Pseudomonas aeruginosa PA14_64640 Putative transcriptional regulator, TetR family

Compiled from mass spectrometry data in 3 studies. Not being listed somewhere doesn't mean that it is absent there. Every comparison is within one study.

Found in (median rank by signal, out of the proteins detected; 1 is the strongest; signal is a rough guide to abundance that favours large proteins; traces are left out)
- cultured cells: #1700 of 3600 (2 studies, 1300 to 2100)

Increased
- nutrient-replete growth vs 48 h nitrogen starvation, in Pseudomonas aeruginosa UCBPP-PA14 cells in MOPS minimal medium: 1.8-fold (n=4)
- 3 h vs 1 h of growth, in Pseudomonas aeruginosa PA14 liquid cultures: 2.3-fold (n=4)